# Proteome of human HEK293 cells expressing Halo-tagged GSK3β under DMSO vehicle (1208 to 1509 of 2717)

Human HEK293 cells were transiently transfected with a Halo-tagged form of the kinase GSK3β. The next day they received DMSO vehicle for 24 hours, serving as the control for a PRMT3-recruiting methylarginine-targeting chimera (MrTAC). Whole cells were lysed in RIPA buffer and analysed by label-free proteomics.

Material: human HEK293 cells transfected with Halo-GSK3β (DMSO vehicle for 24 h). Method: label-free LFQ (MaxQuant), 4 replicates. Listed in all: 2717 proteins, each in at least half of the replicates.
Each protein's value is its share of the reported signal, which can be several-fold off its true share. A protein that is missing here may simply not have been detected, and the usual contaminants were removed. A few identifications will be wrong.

| gene | protein | share (ppm) | seen in |
| --- | --- | --- | --- |
| STMN1 | Stathmin | 94 | 4/4 |
| DCAF7 | DDB1- and CUL4-associated factor 7 | 94 | 4/4 |
| SYNGR2 | Synaptogyrin-2 | 94 | 3/4 |
| TFRC | Transferrin receptor protein 1 | 94 | 4/4 |
| SRRM2 | Serine/arginine repetitive matrix protein 2 | 94 | 4/4 |
| NDUFB9 | NADH dehydrogenase [ubiquinone] 1 beta subcomplex subunit 9 | 94 | 4/4 |
| LARP1 | La-related protein 1 | 94 | 4/4 |
| RAB13 | Ras-related protein Rab-13 | 94 | 4/4 |
| ADH5 | Alcohol dehydrogenase class-3 | 94 | 4/4 |
| DNAJC9 | DnaJ homolog subfamily C member 9 | 93 | 4/4 |
| SORD | Sorbitol dehydrogenase | 93 | 4/4 |
| WDR18 | WD repeat-containing protein 18 | 93 | 4/4 |
| DYNC1LI1 | Cytoplasmic dynein 1 light intermediate chain 1 | 93 | 4/4 |
| MSH6 | DNA mismatch repair protein Msh6 | 93 | 4/4 |
| HSPA4L | Heat shock 70 kDa protein 4L | 93 | 4/4 |
| MTX1 | Metaxin-1 | 93 | 3/4 |
| PTPN11 | Tyrosine-protein phosphatase non-receptor type 11 | 92 | 4/4 |
| SAFB | Scaffold attachment factor B1 | 92 | 4/4 |
| SMC2 | Structural maintenance of chromosomes protein 2 | 92 | 4/4 |
| RAB21 | Ras-related protein Rab-21 | 92 | 4/4 |
| EIF4A2 | Eukaryotic initiation factor 4A-II | 92 | 3/4 |
| G6PC3 | Glucose-6-phosphatase 3 | 92 | 3/4 |
| PYGL | Glycogen phosphorylase, liver form | 92 | 4/4 |
| Idh3g | Isocitrate dehydrogenase [NAD] subunit gamma 1, mitochondrial | 92 | 4/4 |
| CUL4B | Cullin-4B | 92 | 4/4 |
| ABCF2 | ATP-binding cassette sub-family F member 2 | 92 | 4/4 |
| FKBP8 | Peptidyl-prolyl cis-trans isomerase FKBP8 | 91 | 4/4 |
| AFG3L2 | Mitochondrial inner membrane m-AAA protease component AFG3L2 | 91 | 4/4 |
| NIF3L1 | NIF3-like protein 1 | 91 | 4/4 |
| PNPT1 | Polyribonucleotide nucleotidyltransferase 1, mitochondrial | 91 | 4/4 |
| CHMP4B | Charged multivesicular body protein 4b | 91 | 4/4 |
| PSIP1 | PC4 and SFRS1-interacting protein | 91 | 4/4 |
| RBM25 | RNA-binding protein 25 | 91 | 4/4 |
| TMED2 | Transmembrane emp24 domain-containing protein 2 | 91 | 4/4 |
| LYPLA1 | Acyl-protein thioesterase 1 | 91 | 4/4 |
| SRSF11 | Serine/arginine-rich splicing factor 11 | 91 | 4/4 |
| RRM2 | Ribonucleoside-diphosphate reductase subunit M2 | 91 | 4/4 |
| GTPBP1 | GTP-binding protein 1 | 91 | 4/4 |
| ECI1 | Enoyl-CoA delta isomerase 1, mitochondrial | 90 | 3/4 |
| ISYNA1 | Inositol-3-phosphate synthase 1 | 90 | 4/4 |
| GRHPR | Glyoxylate reductase/hydroxypyruvate reductase | 90 | 3/4 |
| GAPVD1 | GTPase-activating protein and VPS9 domain-containing protein 1 | 90 | 4/4 |
| PDCD11 | Protein RRP5 homolog | 90 | 4/4 |
| AP2S1 | AP-2 complex subunit sigma | 90 | 4/4 |
| CRK | Adapter molecule crk | 90 | 4/4 |
| TMX3 | Protein disulfide-isomerase TMX3 | 90 | 4/4 |
| GRSF1 | G-rich sequence factor 1 | 90 | 4/4 |
| EXOSC6 | Exosome complex component MTR3 | 90 | 4/4 |
| AGPS | Alkyldihydroxyacetonephosphate synthase, peroxisomal | 90 | 4/4 |
| ADK | Adenosine kinase | 89 | 4/4 |
| ACIN1 | Apoptotic chromatin condensation inducer in the nucleus | 89 | 4/4 |
| TIPRL | TIP41-like protein | 89 | 4/4 |
| BROX | BRO1 domain-containing protein BROX | 89 | 4/4 |
| AP1G1 | AP-1 complex subunit gamma-1 | 89 | 4/4 |
| STAT3 | Signal transducer and activator of transcription 3 | 89 | 4/4 |
| HBS1L | HBS1-like protein | 89 | 4/4 |
| MACROH2A2 | Core histone macro-H2A.2 | 89 | 4/4 |
| AP3D1 | AP-3 complex subunit delta-1 | 89 | 4/4 |
| DDX47 | Probable ATP-dependent RNA helicase DDX47 | 89 | 4/4 |
| USP5 | Ubiquitin carboxyl-terminal hydrolase 5 | 88 | 4/4 |
| HSPBP1 | Hsp70-binding protein 1 | 88 | 4/4 |
| CRYZ | Quinone oxidoreductase | 88 | 4/4 |
| EXOSC5 | Exosome complex component RRP46 | 88 | 4/4 |
| SPR | Sepiapterin reductase | 88 | 4/4 |
| SEC61B | Protein transport protein Sec61 subunit beta | 88 | 4/4 |
| VTA1 | Vacuolar protein sorting-associated protein VTA1 homolog | 88 | 4/4 |
| IPO9 | Importin-9 | 88 | 4/4 |
| MAD2L1 | Mitotic spindle assembly checkpoint protein MAD2A | 87 | 4/4 |
| GNAI3 | Guanine nucleotide-binding protein G(i) subunit alpha-3 | 87 | 3/4 |
| HUWE1 | E3 ubiquitin-protein ligase HUWE1 | 87 | 4/4 |
| ENO2 | Gamma-enolase | 87 | 4/4 |
| IKBIP | Inhibitor of nuclear factor kappa-B kinase-interacting protein | 87 | 3/4 |
| PPP3CA | Protein phosphatase 3 catalytic subunit alpha | 87 | 4/4 |
| UBE2O | (E3-independent) E2 ubiquitin-conjugating enzyme | 87 | 4/4 |
| DENR | Density-regulated protein | 87 | 3/4 |
| TRIM25 | E3 ubiquitin/ISG15 ligase TRIM25 | 87 | 4/4 |
| TMEM43 | Transmembrane protein 43 | 87 | 4/4 |
| CCDC124 | Coiled-coil domain-containing protein 124 | 87 | 4/4 |
| STAMBP | STAM-binding protein | 87 | 4/4 |
| ATP1B1 | Sodium/potassium-transporting ATPase subunit beta-1 | 87 | 4/4 |
| FDFT1 | Squalene synthase | 87 | 4/4 |
| COASY | Bifunctional coenzyme A synthase | 87 | 4/4 |
| NUP62 | Nuclear pore glycoprotein p62 | 87 | 3/4 |
| NDUFAF3 | NADH dehydrogenase [ubiquinone] 1 alpha subcomplex assembly factor 3 | 87 | 4/4 |
| CIRBP | Cold-inducible RNA-binding protein | 87 | 2/4 |
| SCARB2 | Lysosome membrane protein 2 | 87 | 4/4 |
| MAP2K2 | Dual specificity mitogen-activated protein kinase kinase 2 | 87 | 4/4 |
| RRP12 | RRP12-like protein | 86 | 4/4 |
| PRPSAP1 | Phosphoribosyl pyrophosphate synthase-associated protein 1 | 86 | 4/4 |
| XPOT | Exportin-T | 86 | 4/4 |
| DNMT1 | DNA (cytosine-5)-methyltransferase 1 | 86 | 4/4 |
| PHF6 | PHD finger protein 6 | 86 | 4/4 |
| TOMM70 | Mitochondrial import receptor subunit TOM70 | 86 | 4/4 |
| CTNNA1 | Catenin alpha-1 | 86 | 4/4 |
| YTHDF2 | YTH domain-containing family protein 2 | 86 | 4/4 |
| AGK | Acylglycerol kinase, mitochondrial | 85 | 4/4 |
| SCAMP2 | Secretory carrier-associated membrane protein 2 | 85 | 3/4 |
| PDLIM5 | PDZ and LIM domain protein 5 | 85 | 4/4 |
| SMARCC2 | SWI/SNF complex subunit SMARCC2 | 85 | 4/4 |
| EIF4G2 | Eukaryotic translation initiation factor 4 gamma 2 | 85 | 4/4 |
| PRP4K | Serine/threonine-protein kinase PRP4 homolog | 85 | 4/4 |
| SEH1L | Nucleoporin SEH1 | 85 | 4/4 |
| VKORC1L1 | Vitamin K epoxide reductase complex subunit 1-like protein 1 | 85 | 3/4 |
| NOMO2/NOMO3 | BOS complex subunit NOMO2 | 84 | 4/4 |
| DARS2 | Aspartate--tRNA ligase, mitochondrial | 84 | 4/4 |
| NCAPD2 | Condensin complex subunit 1 | 84 | 4/4 |
| NDUFA10 | NADH dehydrogenase [ubiquinone] 1 alpha subcomplex subunit 10, mitochondrial | 84 | 4/4 |
| NAPA | Alpha-soluble NSF attachment protein | 84 | 4/4 |
| RFC5 | Replication factor C subunit 5 | 84 | 4/4 |
| ELP1 | Elongator complex protein 1 | 84 | 4/4 |
| AIP | AH receptor-interacting protein | 84 | 4/4 |
| RTCA | RNA 3'-terminal phosphate cyclase | 84 | 4/4 |
| ACADSB | Short/branched chain specific acyl-CoA dehydrogenase, mitochondrial | 84 | 4/4 |
| LMNB2 | Lamin-B2 | 84 | 4/4 |
| DDX42 | ATP-dependent RNA helicase DDX42 | 84 | 4/4 |
| NAE1 | NEDD8-activating enzyme E1 regulatory subunit | 83 | 4/4 |
| POLR2B | DNA-directed RNA polymerase II subunit RPB2 | 83 | 4/4 |
| MYO6 | Unconventional myosin-VI | 83 | 4/4 |
| PSMD10 | 26S proteasome non-ATPase regulatory subunit 10 | 83 | 4/4 |
| MRPL11 | Large ribosomal subunit protein uL11m | 83 | 4/4 |
| CSTF1 | Cleavage stimulation factor subunit 1 | 83 | 4/4 |
| NUDT19 | Acyl-coenzyme A diphosphatase NUDT19 | 83 | 4/4 |
| CORO1B | Coronin-1B | 83 | 3/4 |
| BLVRB | Flavin reductase (NADPH) | 83 | 4/4 |
| MRE11 | Double-strand break repair protein MRE11 | 83 | 4/4 |
| CNOT1 | CCR4-NOT transcription complex subunit 1 | 83 | 4/4 |
| EIF2A | Eukaryotic translation initiation factor 2A | 83 | 4/4 |
| NDUFS1 | NADH-ubiquinone oxidoreductase 75 kDa subunit, mitochondrial | 83 | 4/4 |
| MMUT | Methylmalonyl-CoA mutase, mitochondrial | 82 | 4/4 |
| CPNE1 | Copine-1 | 82 | 4/4 |
| RPS6KA3 | Ribosomal protein S6 kinase alpha-3 | 82 | 4/4 |
| RNPS1 | RNA-binding protein with serine-rich domain 1 | 82 | 4/4 |
| PGRMC2 | Membrane-associated progesterone receptor component 2 | 82 | 4/4 |
| GSK3A | Glycogen synthase kinase-3 alpha | 82 | 4/4 |
| DIS3 | Exosome complex exonuclease RRP44 | 82 | 4/4 |
| FLOT1 | Flotillin-1 | 82 | 4/4 |
| LSM2 | U6 snRNA-associated Sm-like protein LSm2 | 82 | 4/4 |
| RPF2 | Ribosome production factor 2 homolog | 82 | 4/4 |
| RBM42 | RNA-binding protein 42 | 82 | 3/4 |
| UQCRB | Cytochrome b-c1 complex subunit 7 | 82 | 3/4 |
| CELF1 | CUGBP Elav-like family member 1 | 82 | 4/4 |
| SEC63 | Translocation protein SEC63 homolog | 82 | 4/4 |
| DNAJB1 | DnaJ homolog subfamily B member 1 | 82 | 4/4 |
| CYB5B | Cytochrome b5 type B | 82 | 4/4 |
| MDC1 | Mediator of DNA damage checkpoint protein 1 | 81 | 4/4 |
| IMPA1 | Inositol monophosphatase 1 | 81 | 4/4 |
| ARF6 | ADP-ribosylation factor 6 | 81 | 3/4 |
| SNX2 | Sorting nexin-2 | 81 | 4/4 |
| EPB41L2 | Band 4.1-like protein 2 | 81 | 4/4 |
| CZIB | CXXC motif containing zinc binding protein | 81 | 4/4 |
| EBNA1BP2 | Probable rRNA-processing protein EBP2 | 81 | 4/4 |
| TXLNG | Gamma-taxilin | 81 | 4/4 |
| PSMD9 | 26S proteasome non-ATPase regulatory subunit 9 | 81 | 3/4 |
| UHRF1 | E3 ubiquitin-protein ligase UHRF1 | 81 | 4/4 |
| TPD52L2 | Tumor protein D54 | 80 | 4/4 |
| MRPS27 | Small ribosomal subunit protein mS27 | 80 | 4/4 |
| YES1 | Tyrosine-protein kinase Yes | 80 | 4/4 |
| MCMBP | Mini-chromosome maintenance complex-binding protein | 80 | 4/4 |
| MKI67 | Proliferation marker protein Ki-67 | 80 | 4/4 |
| ARL8B | ADP-ribosylation factor-like protein 8B | 80 | 3/4 |
| ACADM | Medium-chain specific acyl-CoA dehydrogenase, mitochondrial | 80 | 4/4 |
| PPT1 | Palmitoyl-protein thioesterase 1 | 80 | 4/4 |
| NNT | NAD(P) transhydrogenase, mitochondrial | 80 | 4/4 |
| GRN | Progranulin | 80 | 4/4 |
| XRCC1 | DNA repair protein XRCC1 | 80 | 4/4 |
| SCPEP1 | Retinoid-inducible serine carboxypeptidase | 80 | 4/4 |
| PAK2 | Serine/threonine-protein kinase PAK 2 | 80 | 4/4 |
| UCHL5 | Ubiquitin carboxyl-terminal hydrolase isozyme L5 | 80 | 4/4 |
| NPTN | Neuroplastin | 80 | 3/4 |
| TM9SF2 | Transmembrane 9 superfamily member 2 | 80 | 4/4 |
| EXOSC4 | Exosome complex component RRP41 | 80 | 4/4 |
| SKIC8 | Superkiller complex protein 8 | 79 | 4/4 |
| SAMHD1 | Deoxynucleoside triphosphate triphosphohydrolase SAMHD1 | 79 | 4/4 |
| NPLOC4 | Nuclear protein localization protein 4 homolog | 79 | 4/4 |
| CDC34 | Ubiquitin-conjugating enzyme E2 R1 | 79 | 4/4 |
| ACTR1B | Beta-centractin | 79 | 3/4 |
| IRGQ | Immunity-related GTPase family Q protein | 79 | 4/4 |
| NUP133 | Nuclear pore complex protein Nup133 | 79 | 4/4 |
| TCEA1 | Transcription elongation factor A protein 1 | 79 | 4/4 |
| DCTN3 | Dynactin subunit 3 | 79 | 4/4 |
| SH3GL1 | Endophilin-A2 | 79 | 4/4 |
| CPD | Carboxypeptidase D | 79 | 4/4 |
| CUL1 | Cullin-1 | 78 | 4/4 |
| OSBP | Oxysterol-binding protein 1 | 78 | 4/4 |
| FKBP2 | Peptidyl-prolyl cis-trans isomerase FKBP2 | 78 | 4/4 |
| THOC2 | THO complex subunit 2 | 78 | 4/4 |
| DYNLT1 | Dynein light chain Tctex-type 1 | 78 | 4/4 |
| STX12 | Syntaxin-12 | 78 | 4/4 |
| PSMB7 | Proteasome subunit beta type-7 | 78 | 4/4 |
| BAZ1B | Tyrosine-protein kinase BAZ1B | 78 | 4/4 |
| ZC3H15 | Zinc finger CCCH domain-containing protein 15 | 77 | 3/4 |
| H1-0 | Histone H1.0 | 77 | 4/4 |
| DFFA | DNA fragmentation factor subunit alpha | 77 | 4/4 |
| NHP2 | H/ACA ribonucleoprotein complex subunit 2 | 77 | 4/4 |
| Srsf5 | Serine/arginine-rich splicing factor 5 | 77 | 4/4 |
| ADAR | Double-stranded RNA-specific adenosine deaminase | 77 | 4/4 |
| FANCI | Fanconi anemia group I protein | 77 | 4/4 |
| FAM98A | Protein FAM98A | 77 | 4/4 |
| DHCR7 | 7-dehydrocholesterol reductase | 77 | 4/4 |
| RFC2 | Replication factor C subunit 2 | 77 | 4/4 |
| MTX2 | Metaxin-2 | 77 | 4/4 |
| PGM2 | Phosphopentomutase | 77 | 4/4 |
| CSRP1 | Cysteine and glycine-rich protein 1 | 77 | 3/4 |
| TES | Testin | 77 | 4/4 |
| ALDH3A2 | Aldehyde dehydrogenase family 3 member A2 | 76 | 4/4 |
| GCLM | Glutamate--cysteine ligase regulatory subunit | 76 | 4/4 |
| DPP3 | Dipeptidyl peptidase 3 | 76 | 4/4 |
| RPL7L1 | Ribosomal protein uL30-like | 76 | 4/4 |
| LETM1 | Mitochondrial proton/calcium exchanger protein | 76 | 4/4 |
| HGS | Hepatocyte growth factor-regulated tyrosine kinase substrate | 76 | 4/4 |
| FTO | Alpha-ketoglutarate-dependent dioxygenase FTO | 76 | 4/4 |
| TIMM8B | Mitochondrial import inner membrane translocase subunit Tim8 B | 76 | 4/4 |
| KDM1A | Lysine-specific histone demethylase 1A | 76 | 4/4 |
| DDX27 | Probable ATP-dependent RNA helicase DDX27 | 76 | 4/4 |
| MOV10 | Helicase MOV-10 | 76 | 4/4 |
| TPR | Nucleoprotein TPR | 76 | 4/4 |
| SPAG9 | C-Jun-amino-terminal kinase-interacting protein 4 | 76 | 4/4 |
| RAB4A | Ras-related protein Rab-4A | 76 | 4/4 |
| GORASP2 | Golgi reassembly-stacking protein 2 | 76 | 4/4 |
| MAP2K1 | Dual specificity mitogen-activated protein kinase kinase 1 | 75 | 3/4 |
| PNO1 | RNA-binding protein PNO1 | 75 | 4/4 |
| SPCS2 | Signal peptidase complex subunit 2 | 75 | 4/4 |
| NUP50 | Nuclear pore complex protein Nup50 | 75 | 4/4 |
| FLOT2 | Flotillin-2 | 75 | 4/4 |
| EPHX1 | Epoxide hydrolase 1 | 75 | 4/4 |
| TXLNA | Alpha-taxilin | 75 | 4/4 |
| COPS5 | COP9 signalosome complex subunit 5 | 75 | 4/4 |
| GCLC | Glutamate--cysteine ligase catalytic subunit | 75 | 4/4 |
| NUP205 | Nuclear pore complex protein Nup205 | 75 | 4/4 |
| CAPN1 | Calpain-1 catalytic subunit | 75 | 4/4 |
| RAE1 | mRNA export factor RAE1 | 75 | 4/4 |
| EXOSC9 | Exosome complex component RRP45 | 75 | 4/4 |
| ANXA11 | Annexin A11 | 75 | 4/4 |
| RANBP3 | Ran-binding protein 3 | 75 | 4/4 |
| TSNAX | Translin-associated protein X | 74 | 4/4 |
| MRPL37 | Large ribosomal subunit protein mL37 | 74 | 4/4 |
| PPAT | Amidophosphoribosyltransferase | 74 | 4/4 |
| CAST | Calpastatin | 74 | 4/4 |
| UCHL3 | Ubiquitin carboxyl-terminal hydrolase isozyme L3 | 74 | 3/4 |
| TMEM214 | Transmembrane protein 214 | 74 | 4/4 |
| SCO1 | Protein SCO1 homolog, mitochondrial | 74 | 4/4 |
| KLC4 | Kinesin light chain 4 | 74 | 4/4 |
| ARPC1B | Actin-related protein 2/3 complex subunit 1B | 74 | 3/4 |
| DNAJC3 | DnaJ homolog subfamily C member 3 | 74 | 3/4 |
| ARMC8 | Armadillo repeat-containing protein 8 | 74 | 3/4 |
| MRPL46 | Large ribosomal subunit protein mL46 | 73 | 4/4 |
| IARS2 | Isoleucine--tRNA ligase, mitochondrial | 73 | 4/4 |
| GMDS | GDP-mannose 4,6 dehydratase | 73 | 4/4 |
| NCBP2 | Nuclear cap-binding protein subunit 2 | 73 | 4/4 |
| GNG5 | Guanine nucleotide-binding protein G(I)/G(S)/G(O) subunit gamma-5 | 73 | 4/4 |
| PDE12 | 2',5'-phosphodiesterase 12 | 73 | 4/4 |
| CPSF7 | Cleavage and polyadenylation specificity factor subunit 7 | 73 | 4/4 |
| TPP2 | Tripeptidyl-peptidase 2 | 72 | 4/4 |
| SEC23IP | SEC23-interacting protein | 72 | 4/4 |
| CLUH | Clustered mitochondria protein homolog | 72 | 4/4 |
| ERLIN2 | Erlin-2 | 72 | 4/4 |
| NIPSNAP1 | Protein NipSnap homolog 1 | 72 | 4/4 |
| ATP6AP2 | Renin receptor | 72 | 3/4 |
| MRPS23 | Small ribosomal subunit protein mS23 | 72 | 4/4 |
| CUL2 | Cullin-2 | 72 | 4/4 |
| QKI | KH domain-containing RNA-binding protein QKI | 72 | 4/4 |
| NIT2 | Omega-amidase NIT2 | 72 | 4/4 |
| UCK2 | Uridine-cytidine kinase 2 | 72 | 4/4 |
| ZMPSTE24 | CAAX prenyl protease 1 homolog | 72 | 4/4 |
| DPP9 | Dipeptidyl peptidase 9 | 71 | 4/4 |
| ME1 | NADP-dependent malic enzyme | 71 | 4/4 |
| ATP5ME | ATP synthase F(0) complex subunit e, mitochondrial | 71 | 3/4 |
| NSDHL | Sterol-4-alpha-carboxylate 3-dehydrogenase, decarboxylating | 71 | 4/4 |
| ARPC5L | Actin-related protein 2/3 complex subunit 5-like protein | 71 | 4/4 |
| RBM10 | RNA-binding protein 10 | 71 | 4/4 |
| CPSF3 | Cleavage and polyadenylation specificity factor subunit 3 | 71 | 4/4 |
| UBQLN2 | Ubiquilin-2 | 71 | 4/4 |
| CEBPZ | CCAAT/enhancer-binding protein zeta | 71 | 4/4 |
| NUBP2 | Cytosolic Fe-S cluster assembly factor NUBP2 | 71 | 3/4 |
| AAAS | Aladin | 71 | 4/4 |
| TBL3 | Transducin beta-like protein 3 | 70 | 4/4 |
| SARS2 | Serine--tRNA ligase, mitochondrial | 70 | 4/4 |
| PRKAG1 | 5'-AMP-activated protein kinase subunit gamma-1 | 70 | 3/4 |
| BOP1 | Ribosome biogenesis protein BOP1 | 70 | 4/4 |
| COPS7A | COP9 signalosome complex subunit 7a | 70 | 4/4 |
| SLFN11 | Schlafen family member 11 | 70 | 4/4 |
| ATXN2L | Ataxin-2-like protein | 70 | 4/4 |
| CTSA | Lysosomal protective protein | 70 | 4/4 |
| SEC23A | Protein transport protein Sec23A | 70 | 4/4 |
| NHLRC2 | NHL repeat-containing protein 2 | 70 | 4/4 |
| AK3 | GTP:AMP phosphotransferase AK3, mitochondrial | 70 | 4/4 |
| PPIL4 | Peptidyl-prolyl cis-trans isomerase-like 4 | 70 | 4/4 |
| SMN1 | Survival motor neuron protein | 69 | 4/4 |
| STAM | Signal transducing adapter molecule 1 | 69 | 3/4 |
| DNAJB11 | DnaJ homolog subfamily B member 11 | 69 | 4/4 |
| MRPS18B | Small ribosomal subunit protein mS40 | 69 | 3/4 |
| ANXA4 | Annexin A4 | 69 | 4/4 |
| MRI1 | Methylthioribose-1-phosphate isomerase | 69 | 4/4 |
| ALDH1B1 | Aldehyde dehydrogenase X, mitochondrial | 69 | 4/4 |
| RDX | Radixin | 69 | 4/4 |
| RRBP1 | Ribosome-binding protein 1 | 69 | 4/4 |
| PLS1 | Plastin-1 | 69 | 4/4 |
| TSFM | Elongation factor Ts, mitochondrial | 69 | 4/4 |
| CDC27 | Cell division cycle protein 27 homolog | 69 | 4/4 |
| MCCC2 | Methylcrotonoyl-CoA carboxylase beta chain, mitochondrial | 69 | 4/4 |
| VAMP3/VAMP2 | Vesicle-associated membrane protein 3 | 69 | 4/4 |
| HLA-A | HLA class I histocompatibility antigen, A alpha chain | 69 | 4/4 |